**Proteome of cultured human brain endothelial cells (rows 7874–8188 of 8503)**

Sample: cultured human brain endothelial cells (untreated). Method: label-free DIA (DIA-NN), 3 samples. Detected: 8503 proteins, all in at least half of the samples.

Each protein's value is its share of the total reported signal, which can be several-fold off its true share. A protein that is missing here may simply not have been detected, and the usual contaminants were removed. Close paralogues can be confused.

| symbol | accession | name | abundance (ppm) |
| --- | --- | --- | --- |
| EPC1 | Q9H2F5 | Enhancer of polycomb homolog 1 | 1.7 |
| ACOX2 | Q99424 | Peroxisomal acyl-coenzyme A oxidase 2 | 1.7 |
| MRM2 | Q9UI43 | rRNA methyltransferase 2, mitochondrial | 1.7 |
| NFIX | Q14938 | Nuclear factor 1 X-type | 1.7 |
| DSTYK | Q6XUX3 | Dual serine/threonine and tyrosine protein kinase | 1.7 |
| UBXN8 | O00124 | UBX domain-containing protein 8 | 1.7 |
| RAB3IL1 | Q8TBN0 | Guanine nucleotide exchange factor for Rab-3A | 1.7 |
| PIAS3 | Q9Y6X2 | E3 SUMO-protein ligase PIAS3 | 1.7 |
| TAB3 | Q8N5C8 | TGF-beta-activated kinase 1 and MAP3K7-binding protein 3 | 1.7 |
| FUNDC1 | Q8IVP5 | FUN14 domain-containing protein 1 | 1.7 |
| TLR3 | O15455 | Toll-like receptor 3 | 1.7 |
| SYNC | Q9H7C4 | Syncoilin | 1.7 |
| TIPIN | Q9BVW5 | TIMELESS-interacting protein | 1.7 |
| BBS7 | Q8IWZ6 | BBSome complex member BBS7 | 1.7 |
| MFHAS1 | Q9Y4C4 | Malignant fibrous histiocytoma-amplified sequence 1 | 1.7 |
| PHF19 | Q5T6S3 | PHD finger protein 19 | 1.7 |
| MPPE1 | Q53F39 | Metallophosphoesterase 1 | 1.7 |
| TINF2 | Q9BSI4 | TERF1-interacting nuclear factor 2 | 1.7 |
| SNX16 | P57768 | Sorting nexin-16 | 1.7 |
| RNF216 | Q9NWF9 | E3 ubiquitin-protein ligase RNF216 | 1.7 |
| ZFP64 | Q9NTW7 | Zinc finger protein 64 | 1.7 |
| KLRG1 | Q96E93 | Killer cell lectin-like receptor subfamily G member 1 | 1.7 |
| MTFMT | Q96DP5 | Methionyl-tRNA formyltransferase, mitochondrial | 1.7 |
| LCOR | Q96JN0 | Ligand-dependent corepressor | 1.7 |
| DYNC2I2 | Q96EX3 | Cytoplasmic dynein 2 intermediate chain 2 | 1.7 |
| ZNF8 | P17098 | Zinc finger protein 8 | 1.6 |
| IRAK2 | O43187 | Interleukin-1 receptor-associated kinase-like 2 | 1.6 |
| PTS | Q03393 | 6-pyruvoyl tetrahydrobiopterin synthase | 1.6 |
| KLHL24 | Q6TFL4 | Kelch-like protein 24 | 1.6 |
| MED26 | O95402 | Mediator of RNA polymerase II transcription subunit 26 | 1.6 |
| AJUBA | Q96IF1 | LIM domain-containing protein ajuba | 1.6 |
| EFNA5 | P52803 | Ephrin-A5 | 1.6 |
| DTWD1 | Q8N5C7 | tRNA-uridine aminocarboxypropyltransferase 1 | 1.6 |
| TSEN54 | Q7Z6J9 | tRNA-splicing endonuclease subunit Sen54 | 1.6 |
| OPHN1 | O60890 | Oligophrenin-1 | 1.6 |
| HVCN1 | Q96D96 | Voltage-gated hydrogen channel 1 | 1.6 |
| ZHX2 | Q9Y6X8 | Zinc fingers and homeoboxes protein 2 | 1.6 |
| FBXO2 | Q9UK22 | F-box only protein 2 | 1.6 |
| TAF5L | O75529 | TAF5-like RNA polymerase II p300/CBP-associated factor-associated factor 65 kDa subunit 5L | 1.6 |
| MAML2 | Q8IZL2 | Mastermind-like protein 2 | 1.6 |
| PPP1R35 | Q8TAP8 | Protein phosphatase 1 regulatory subunit 35 | 1.6 |
| YIPF1 | Q9Y548 | Protein YIPF1 | 1.6 |
| DYNC2LI1 | Q8TCX1 | Cytoplasmic dynein 2 light intermediate chain 1 | 1.6 |
| MAZ | P56270 | Myc-associated zinc finger protein | 1.6 |
| ZDHHC2 | Q9UIJ5 | Palmitoyltransferase ZDHHC2 | 1.6 |
| RFFL | Q8WZ73 | E3 ubiquitin-protein ligase rififylin | 1.6 |
| GLYCTK | Q8IVS8 | Glycerate kinase | 1.6 |
| LCORL | Q8N3X6 | Ligand-dependent nuclear receptor corepressor-like protein | 1.6 |
| COQ8A | Q8NI60 | Atypical kinase COQ8A, mitochondrial | 1.6 |
| CEP350 | Q5VT06 | Centrosome-associated protein 350 | 1.6 |
| C2CD3 | Q4AC94 | C2 domain-containing protein 3 | 1.6 |
| METTL25 | Q8N6Q8 | Probable methyltransferase-like protein 25 | 1.6 |
| RFTN2 | Q52LD8 | Raftlin-2 | 1.6 |
| ERRFI1 | Q9UJM3 | ERBB receptor feedback inhibitor 1 | 1.6 |
| KLHDC2 | Q9Y2U9 | Kelch domain-containing protein 2 | 1.6 |
| CEP164 | Q9UPV0 | Centrosomal protein of 164 kDa | 1.6 |
| CENPH | Q9H3R5 | Centromere protein H | 1.6 |
| FZR1 | Q9UM11 | Fizzy-related protein homolog | 1.6 |
| ITGB1BP1 | O14713 | Integrin beta-1-binding protein 1 | 1.6 |
| PRTFDC1 | Q9NRG1 | Phosphoribosyltransferase domain-containing protein 1 | 1.6 |
| NIN | Q8N4C6 | Ninein | 1.6 |
| PKP2 | Q99959 | Plakophilin-2 | 1.6 |
| OFD1 | O75665 | Centriole and centriolar satellite protein OFD1 | 1.6 |
| ADAT1 | Q9BUB4 | tRNA-specific adenosine deaminase 1 | 1.6 |
| PANK3 | Q9H999 | Pantothenate kinase 3 | 1.6 |
| BCL9 | O00512 | B-cell CLL/lymphoma 9 protein | 1.6 |
| MEGF9 | Q9H1U4 | Multiple epidermal growth factor-like domains protein 9 | 1.6 |
| PELI1 | Q96FA3 | E3 ubiquitin-protein ligase pellino homolog 1 | 1.6 |
| RGS17 | Q9UGC6 | Regulator of G-protein signaling 17 | 1.6 |
| TMEM120B | A0PK00 | Transmembrane protein 120B | 1.6 |
| MBD4 | O95243 | Methyl-CpG-binding domain protein 4 | 1.6 |
| SERPINE2 | P07093 | Glia-derived nexin | 1.6 |
| SMUG1 | Q53HV7 | Single-strand selective monofunctional uracil DNA glycosylase | 1.6 |
| GPATCH1 | Q9BRR8 | G patch domain-containing protein 1 | 1.6 |
| KIAA0930 | Q6ICG6 | Uncharacterized protein KIAA0930 | 1.6 |
| JOSD1 | Q15040 | Josephin-1 | 1.6 |
| ANKRD49 | Q8WVL7 | Ankyrin repeat domain-containing protein 49 | 1.6 |
| LBH | Q53QV2 | Protein LBH | 1.6 |
| MELK | Q14680 | Maternal embryonic leucine zipper kinase | 1.6 |
| LENG9 | Q96B70 | Leukocyte receptor cluster member 9 | 1.6 |
| PLTP | P55058 | Phospholipid transfer protein | 1.6 |
| NACAD | O15069 | NAC-alpha domain-containing protein 1 | 1.6 |
| LYST | Q99698 | Lysosomal-trafficking regulator | 1.5 |
| GPR176 | Q14439 | G-protein coupled receptor 176 | 1.5 |
| TRANK1 | O15050 | TPR and ankyrin repeat-containing protein 1 | 1.5 |
| NRSN2 | Q9GZP1 | Neurensin-2 | 1.5 |
| FUT4 | P22083 | Alpha-(1,3)-fucosyltransferase 4 | 1.5 |
| RHOBTB3 | O94955 | Rho-related BTB domain-containing protein 3 | 1.5 |
| DEPP1 | Q9NTK1 | Protein DEPP1 | 1.5 |
| NR2F6 | P10588 | Nuclear receptor subfamily 2 group F member 6 | 1.5 |
| ZNF639 | Q9UID6 | Zinc finger protein 639 | 1.5 |
| CENPI | Q92674 | Centromere protein I | 1.5 |
| ADAMTS9 | Q9P2N4 | A disintegrin and metalloproteinase with thrombospondin motifs 9 | 1.5 |
| SDCCAG8 | Q86SQ7 | Serologically defined colon cancer antigen 8 | 1.5 |
| WWP1 | Q9H0M0 | NEDD4-like E3 ubiquitin-protein ligase WWP1 | 1.5 |
| ARL4A | P40617 | ADP-ribosylation factor-like protein 4A | 1.5 |
| AGGF1 | Q8N302 | Angiogenic factor with G patch and FHA domains 1 | 1.5 |
| JMY | Q8N9B5 | Junction-mediating and -regulatory protein | 1.5 |
| DOK3 | Q7L591 | Docking protein 3 | 1.5 |
| NBEAL1 | Q6ZS30 | Neurobeachin-like protein 1 | 1.5 |
| SCLT1 | Q96NL6 | Sodium channel and clathrin linker 1 | 1.5 |
| COA1 | Q9GZY4 | Cytochrome c oxidase assembly factor 1 homolog | 1.5 |
| FAM117B | Q6P1L5 | Protein FAM117B | 1.5 |
| CNN1 | P51911 | Calponin-1 | 1.5 |
| TRIM68 | Q6AZZ1 | E3 ubiquitin-protein ligase TRIM68 | 1.5 |
| SNX25 | Q9H3E2 | Sorting nexin-25 | 1.5 |
| LIN37 | Q96GY3 | Protein lin-37 homolog | 1.5 |
| AKR1C2/AKR1C1 | P52895 | Aldo-keto reductase family 1 member C2 | 1.5 |
| TMEM131L | A2VDJ0 | Transmembrane protein 131-like | 1.5 |
| SORBS1 | Q9BX66 | Sorbin and SH3 domain-containing protein 1 | 1.5 |
| RAD51AP1 | Q96B01 | RAD51-associated protein 1 | 1.5 |
| R3HCC1L | Q7Z5L2 | Coiled-coil domain-containing protein R3HCC1L | 1.5 |
| PEX26 | Q7Z412 | Peroxisome assembly protein 26 | 1.5 |
| GORAB | Q5T7V8 | RAB6-interacting golgin | 1.5 |
| RCAN1 | P53805 | Calcipressin-1 | 1.5 |
| KMT2C | Q8NEZ4 | Histone-lysine N-methyltransferase 2C | 1.5 |
| NDN | Q99608 | Necdin | 1.5 |
| TMEM147 | Q9BVK8 | BOS complex subunit TMEM147 | 1.5 |
| MAPK8IP3 | Q9UPT6 | C-Jun-amino-terminal kinase-interacting protein 3 | 1.5 |
| NTHL1 | P78549 | Endonuclease III-like protein 1 | 1.5 |
| C15orf39 | Q6ZRI6 | Uncharacterized protein C15orf39 | 1.5 |
| ELK1 | P19419 | ETS domain-containing protein Elk-1 | 1.5 |
| IFI27 | P40305 | Interferon alpha-inducible protein 27, mitochondrial | 1.5 |
| ZNF292 | O60281 | Zinc finger protein 292 | 1.5 |
| ENPP1 | P22413 | Ectonucleotide pyrophosphatase/phosphodiesterase family member 1 | 1.5 |
| CARMIL1 | Q5VZK9 | F-actin-uncapping protein LRRC16A | 1.5 |
| CCDC149 | Q6ZUS6 | Coiled-coil domain-containing protein 149 | 1.5 |
| LRIG3 | Q6UXM1 | Leucine-rich repeats and immunoglobulin-like domains protein 3 | 1.5 |
| SECISBP2 | Q96T21 | Selenocysteine insertion sequence-binding protein 2 | 1.4 |
| STBD1 | O95210 | Starch-binding domain-containing protein 1 | 1.4 |
| TPCN2 | Q8NHX9 | Two pore channel protein 2 | 1.4 |
| LRP6 | O75581 | Low-density lipoprotein receptor-related protein 6 | 1.4 |
| PGF | P49763 | Placenta growth factor | 1.4 |
| MAGI3 | Q5TCQ9 | Membrane-associated guanylate kinase, WW and PDZ domain-containing protein 3 | 1.4 |
| TRIM14 | Q14142 | Tripartite motif-containing protein 14 | 1.4 |
| ATAD2B | Q9ULI0 | ATPase family AAA domain-containing protein 2B | 1.4 |
| ABCA2 | Q9BZC7 | ATP-binding cassette sub-family A member 2 | 1.4 |
| ABAT | P80404 | 4-aminobutyrate aminotransferase, mitochondrial | 1.4 |
| RCBTB1 | Q8NDN9 | RCC1 and BTB domain-containing protein 1 | 1.4 |
| TMEM248 | Q9NWD8 | Transmembrane protein 248 | 1.4 |
| AMD1 | P17707 | S-adenosylmethionine decarboxylase proenzyme | 1.4 |
| PLCD4 | Q9BRC7 | 1-phosphatidylinositol 4,5-bisphosphate phosphodiesterase delta-4 | 1.4 |
| NSD1 | Q96L73 | Histone-lysine N-methyltransferase, H3 lysine-36 specific | 1.4 |
| SPATA18 | Q8TC71 | Mitochondria-eating protein | 1.4 |
| B3GNT8 | Q7Z7M8 | UDP-GlcNAc:betaGal beta-1,3-N-acetylglucosaminyltransferase 8 | 1.4 |
| ZNF532 | Q9HCE3 | Zinc finger protein 532 | 1.4 |
| TCTN2 | Q96GX1 | Tectonic-2 | 1.4 |
| TMEM39A | Q9NV64 | Transmembrane protein 39A | 1.4 |
| TOM1L1 | O75674 | TOM1-like protein 1 | 1.4 |
| OSMR | Q99650 | Oncostatin-M-specific receptor subunit beta | 1.4 |
| EAPP | Q56P03 | E2F-associated phosphoprotein | 1.4 |
| PDE7B | Q9NP56 | 3',5'-cyclic-AMP phosphodiesterase 7B | 1.4 |
| TBC1D12 | O60347 | TBC1 domain family member 12 | 1.4 |
| SOX13 | Q9UN79 | Transcription factor SOX-13 | 1.4 |
| ST3GAL4 | Q11206 | CMP-N-acetylneuraminate-beta-galactosamide-alpha-2,3-sialyltransferase 4 | 1.4 |
| TCTN1 | Q2MV58 | Tectonic-1 | 1.4 |
| CRISPLD1 | Q9H336 | Cysteine-rich secretory protein LCCL domain-containing 1 | 1.4 |
| PYROXD1 | Q8WU10 | Pyridine nucleotide-disulfide oxidoreductase domain-containing protein 1 | 1.4 |
| MTNAP1 | Q9BSJ5 | Mitochondrial nucleoid-associated protein 1 | 1.4 |
| PCDHGA11 | Q9Y5H2 | Protocadherin gamma-A11 | 1.4 |
| COQ7 | Q99807 | NADPH-dependent 3-demethoxyubiquinone 3-hydroxylase, mitochondrial | 1.4 |
| USP31 | Q70CQ4 | Ubiquitin carboxyl-terminal hydrolase 31 | 1.4 |
| HOXA11 | P31270 | Homeobox protein Hox-A11 | 1.4 |
| MAP3K1 | Q13233 | Mitogen-activated protein kinase kinase kinase 1 | 1.4 |
| PLCB2 | Q00722 | 1-phosphatidylinositol 4,5-bisphosphate phosphodiesterase beta-2 | 1.4 |
| SENP5 | Q96HI0 | Sentrin-specific protease 5 | 1.4 |
| ZNF131 | P52739 | Zinc finger protein 131 | 1.4 |
| SOS2 | Q07890 | Son of sevenless homolog 2 | 1.4 |
| IL3RA | P26951 | Interleukin-3 receptor subunit alpha | 1.4 |
| FIZ1 | Q96SL8 | Flt3-interacting zinc finger protein 1 | 1.4 |
| AMPH | P49418 | Amphiphysin | 1.4 |
| PRKG1 | Q13976 | cGMP-dependent protein kinase 1 | 1.4 |
| RBFA | Q8N0V3 | Putative ribosome-binding factor A, mitochondrial | 1.4 |
| RFXAP | O00287 | Regulatory factor X-associated protein | 1.4 |
| CORO2A | Q92828 | Coronin-2A | 1.4 |
| GPAM | Q9HCL2 | Glycerol-3-phosphate acyltransferase 1, mitochondrial | 1.4 |
| ERO1B | Q86YB8 | ERO1-like protein beta | 1.4 |
| DSE | Q9UL01 | Dermatan-sulfate epimerase | 1.4 |
| TMOD1 | P28289 | Tropomodulin-1 | 1.4 |
| DACH1 | Q9UI36 | Dachshund homolog 1 | 1.4 |
| KCTD2 | Q14681 | BTB/POZ domain-containing protein KCTD2 | 1.4 |
| CDA | P32320 | Cytidine deaminase | 1.4 |
| GPBP1L1 | Q9HC44 | Vasculin-like protein 1 | 1.4 |
| BRMS1L | Q5PSV4 | Breast cancer metastasis-suppressor 1-like protein | 1.4 |
| RMDN2 | Q96LZ7 | Regulator of microtubule dynamics protein 2 | 1.4 |
| PSD3 | Q9NYI0 | PH and SEC7 domain-containing protein 3 | 1.4 |
| SDC2 | P34741 | Syndecan-2 | 1.3 |
| PRR5L | Q6MZQ0 | Proline-rich protein 5-like | 1.3 |
| ECM1 | Q16610 | Extracellular matrix protein 1 | 1.3 |
| BTBD1 | Q9H0C5 | BTB/POZ domain-containing protein 1 | 1.3 |
| ERBB2 | P04626 | Receptor tyrosine-protein kinase erbB-2 | 1.3 |
| PROX1 | Q92786 | Prospero homeobox protein 1 | 1.3 |
| MFSD3 | Q96ES6 | Major facilitator superfamily domain-containing protein 3 | 1.3 |
| TYSND1 | Q2T9J0 | Peroxisomal leader peptide-processing protease | 1.3 |
| BACH1 | O14867 | Transcription regulator protein BACH1 | 1.3 |
| KCTD20 | Q7Z5Y7 | BTB/POZ domain-containing protein KCTD20 | 1.3 |
| DNAJC25 | Q9H1X3 | DnaJ homolog subfamily C member 25 | 1.3 |
| FAT1 | Q14517 | Protocadherin Fat 1 | 1.3 |
| PDE10A | Q9Y233 | cAMP and cAMP-inhibited cGMP 3',5'-cyclic phosphodiesterase 10A | 1.3 |
| BLTP1 | Q2LD37 | Bridge-like lipid transfer protein family member 1 | 1.3 |
| RIMKLB | Q9ULI2 | Beta-citrylglutamate synthase B | 1.3 |
| ZNHIT1 | O43257 | Zinc finger HIT domain-containing protein 1 | 1.3 |
| FEZ1 | Q99689 | Fasciculation and elongation protein zeta-1 | 1.3 |
| KIAA0513 | O60268 | Uncharacterized protein KIAA0513 | 1.3 |
| ZDHHC17 | Q8IUH5 | Palmitoyltransferase ZDHHC17 | 1.3 |
| ZNF646 | O15015 | Zinc finger protein 646 | 1.3 |
| NPAT | Q14207 | Protein NPAT | 1.3 |
| RUSC2 | Q8N2Y8 | AP-4 complex accessory subunit RUSC2 | 1.3 |
| SERGEF | Q9UGK8 | Secretion-regulating guanine nucleotide exchange factor | 1.3 |
| PSRC1 | Q6PGN9 | Proline/serine-rich coiled-coil protein 1 | 1.3 |
| SERAC1 | Q96JX3 | Protein SERAC1 | 1.3 |
| UVSSA | Q2YD98 | UV-stimulated scaffold protein A | 1.3 |
| GRPEL2 | Q8TAA5 | GrpE protein homolog 2, mitochondrial | 1.3 |
| CA4 | P22748 | Carbonic anhydrase 4 | 1.3 |
| DEAF1 | O75398 | Deformed epidermal autoregulatory factor 1 homolog | 1.3 |
| RGMB | Q6NW40 | Repulsive guidance molecule B | 1.3 |
| SMYD4 | Q8IYR2 | Protein-lysine N-methyltransferase SMYD4 | 1.3 |
| LTO1 | Q8WV07 | Protein LTO1 homolog | 1.3 |
| ARMCX4 | Q5H9R4 | Armadillo repeat-containing X-linked protein 4 | 1.3 |
| ZFHX3 | Q15911 | Zinc finger homeobox protein 3 | 1.3 |
| VSIG10 | Q8N0Z9 | V-set and immunoglobulin domain-containing protein 10 | 1.3 |
| SESN3 | P58005 | Sestrin-3 | 1.3 |
| ANKRD46 | Q86W74 | Ankyrin repeat domain-containing protein 46 | 1.3 |
| LCMT2 | O60294 | tRNA wybutosine-synthesizing protein 4 | 1.3 |
| SLC25A35 | Q3KQZ1 | Solute carrier family 25 member 35 | 1.3 |
| TNIP2 | Q8NFZ5 | TNFAIP3-interacting protein 2 | 1.3 |
| TRAF1 | Q13077 | TNF receptor-associated factor 1 | 1.3 |
| INO80B | Q9C086 | INO80 complex subunit B | 1.3 |
| MTRF1L | Q9UGC7 | Peptide chain release factor 1-like, mitochondrial | 1.3 |
| GDF6 | Q6KF10 | Growth/differentiation factor 6 | 1.3 |
| SLC35D2 | Q76EJ3 | Nucleotide sugar transporter SLC35D2 | 1.3 |
| TAF1C | Q15572 | TATA box-binding protein-associated factor RNA polymerase I subunit C | 1.3 |
| MARK4 | Q96L34 | MAP/microtubule affinity-regulating kinase 4 | 1.3 |
| MTF2 | Q9Y483 | Metal-response element-binding transcription factor 2 | 1.3 |
| ARHGEF40 | Q8TER5 | Rho guanine nucleotide exchange factor 40 | 1.3 |
| R3HDM2 | Q9Y2K5 | R3H domain-containing protein 2 | 1.3 |
| MBP | P02686 | Myelin basic protein | 1.3 |
| EID2 | Q8N6I1 | EP300-interacting inhibitor of differentiation 2 | 1.2 |
| MLLT6 | P55198 | Protein AF-17 | 1.2 |
| PLEKHA4 | Q9H4M7 | Pleckstrin homology domain-containing family A member 4 | 1.2 |
| FAM193B | Q96PV7 | Protein FAM193B | 1.2 |
| COL4A6 | Q14031 | Collagen alpha-6(IV) chain | 1.2 |
| OAS2 | P29728 | 2'-5'-oligoadenylate synthase 2 | 1.2 |
| TBXAS1 | P24557 | Thromboxane-A synthase | 1.2 |
| IFNAR2 | P48551 | Interferon alpha/beta receptor 2 | 1.2 |
| AMACR | Q9UHK6 | Alpha-methylacyl-CoA racemase | 1.2 |
| ZFPM2 | Q8WW38 | Zinc finger protein ZFPM2 | 1.2 |
| TMEM260 | Q9NX78 | Protein O-mannosyl-transferase TMEM260 | 1.2 |
| PSEN2 | P49810 | Presenilin-2 | 1.2 |
| STK35 | Q8TDR2 | Serine/threonine-protein kinase 35 | 1.2 |
| TXNDC16 | Q9P2K2 | Thioredoxin domain-containing protein 16 | 1.2 |
| CAMKMT | Q7Z624 | Calmodulin-lysine N-methyltransferase | 1.2 |
| KAT5 | Q92993 | Histone acetyltransferase KAT5 | 1.2 |
| SLC39A7 | Q92504 | Zinc transporter SLC39A7 | 1.2 |
| TNKS | O95271 | Poly [ADP-ribose] polymerase tankyrase-1 | 1.2 |
| SPON1 | Q9HCB6 | Spondin-1 | 1.2 |
| C9orf72 | Q96LT7 | Guanine nucleotide exchange factor C9orf72 | 1.2 |
| TGFBR3 | Q03167 | Transforming growth factor beta receptor type 3 | 1.2 |
| CRACR2A | Q9BSW2 | EF-hand calcium-binding domain-containing protein 4B | 1.2 |
| PCGF2 | P35227 | Polycomb group RING finger protein 2 | 1.2 |
| ADCK5 | Q3MIX3 | Uncharacterized aarF domain-containing protein kinase 5 | 1.2 |
| COQ10B | Q9H8M1 | Coenzyme Q-binding protein COQ10 homolog B, mitochondrial | 1.2 |
| TERF1 | P54274 | Telomeric repeat-binding factor 1 | 1.2 |
| CNNM4 | Q6P4Q7 | Metal transporter CNNM4 | 1.2 |
| CACHD1 | Q5VU97 | VWFA and cache domain-containing protein 1 | 1.2 |
| CFAP157 | Q5JU67 | Cilia- and flagella-associated protein 157 | 1.2 |
| BRWD1 | Q9NSI6 | Bromodomain and WD repeat-containing protein 1 | 1.2 |
| SLC25A44 | Q96H78 | Solute carrier family 25 member 44 | 1.2 |
| SENP8 | Q96LD8 | Sentrin-specific protease 8 | 1.2 |
| ZCCHC24 | Q8N2G6 | Zinc finger CCHC domain-containing protein 24 | 1.2 |
| TTC8 | Q8TAM2 | Tetratricopeptide repeat protein 8 | 1.2 |
| NUDT12 | Q9BQG2 | NAD-capped RNA hydrolase NUDT12 | 1.2 |
| SMC1B | Q8NDV3 | Structural maintenance of chromosomes protein 1B | 1.2 |
| ZZZ3 | Q8IYH5 | ZZ-type zinc finger-containing protein 3 | 1.2 |
| PER1 | O15534 | Period circadian protein homolog 1 | 1.2 |
| BIRC5 | O15392 | Baculoviral IAP repeat-containing protein 5 | 1.2 |
| RSBN1L | Q6PCB5 | Lysine-specific demethylase RSBN1L | 1.2 |
| PPP1R3B | Q86XI6 | Protein phosphatase 1 regulatory subunit 3B | 1.2 |
| NDST2 | P52849 | Bifunctional heparan sulfate N-deacetylase/N-sulfotransferase 2 | 1.2 |
| TRMT2B | Q96GJ1 | tRNA (uracil-5-)-methyltransferase homolog B | 1.2 |
| PMM1 | Q92871 | Phosphomannomutase 1 | 1.2 |
| ADCK1 | Q86TW2 | AarF domain-containing protein kinase 1 | 1.1 |
| TYMP | P19971 | Thymidine phosphorylase | 1.1 |
| SEMA6A | Q9H2E6 | Semaphorin-6A | 1.1 |
| KLF6 | Q99612 | Krueppel-like factor 6 | 1.1 |
| CEP89 | Q96ST8 | Centrosomal protein of 89 kDa | 1.1 |
| GNG2 | P59768 | Guanine nucleotide-binding protein G(I)/G(S)/G(O) subunit gamma-2 | 1.1 |
| FAM76A | Q8TAV0 | Protein FAM76A | 1.1 |
| SUV39H2 | Q9H5I1 | Histone-lysine N-methyltransferase SUV39H2 | 1.1 |
| CYTL1 | Q9NRR1 | Cytokine-like protein 1 | 1.1 |
| BTRC | Q9Y297 | F-box/WD repeat-containing protein 1A | 1.1 |
| RASA2 | Q15283 | Ras GTPase-activating protein 2 | 1.1 |
| EZH1 | Q92800 | Histone-lysine N-methyltransferase EZH1 | 1.1 |
| NRG1 | Q02297 | Pro-neuregulin-1, membrane-bound isoform | 1.1 |
| RAD51C | O43502 | DNA repair protein RAD51 homolog 3 | 1.1 |
| NECTIN3 | Q9NQS3 | Nectin-3 | 1.1 |
| ANO8 | Q9HCE9 | Anoctamin-8 | 1.1 |
| ZNF791 | Q3KP31 | Zinc finger protein 791 | 1.1 |
| NIBAN1 | Q9BZQ8 | Protein Niban 1 | 1.1 |
| OBSL1 | O75147 | Obscurin-like protein 1 | 1.1 |
| RNF141 | Q8WVD5 | RING finger protein 141 | 1.1 |
| PLEKHH3 | Q7Z736 | Pleckstrin homology domain-containing family H member 3 | 1.1 |
| MFSD14B | Q5SR56 | Hippocampus abundant transcript-like protein 1 | 1.1 |
| CCDC82 | Q8N4S0 | Coiled-coil domain-containing protein 82 | 1.1 |
| CENPL | Q8N0S6 | Centromere protein L | 1.1 |
| LDLRAD3 | Q86YD5 | Low-density lipoprotein receptor class A domain-containing protein 3 | 1.1 |
| AMIGO2 | Q86SJ2 | Amphoterin-induced protein 2 | 1.1 |
| KCTD18 | Q6PI47 | BTB/POZ domain-containing protein KCTD18 | 1.1 |
| MDFIC | Q9P1T7 | MyoD family inhibitor domain-containing protein | 1.1 |
| GZF1 | Q9H116 | GDNF-inducible zinc finger protein 1 | 1.1 |
| CEBPB | P17676 | CCAAT/enhancer-binding protein beta | 1.1 |
| DDIT4 | Q9NX09 | DNA damage-inducible transcript 4 protein | 1.1 |
| TLE2 | Q04725 | Transducin-like enhancer protein 2 | 1.1 |
| FAM171B | Q6P995 | Protein FAM171B | 1.1 |
| HMGXB3 | Q12766 | HMG domain-containing protein 3 | 1.1 |